== mrpl51 Large ribosomal subunit protein mL43, Neurospora crassa ==

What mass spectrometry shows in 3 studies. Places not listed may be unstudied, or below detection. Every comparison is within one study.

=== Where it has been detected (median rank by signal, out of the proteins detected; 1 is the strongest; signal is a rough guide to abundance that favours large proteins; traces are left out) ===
- cultured cells	rank 1500 of 3200 (2 studies, 1000 to 2000)
- mycelium	rank 2200 of 3600 (1 study)
- conidia	rank 2500 of 3600 (1 study)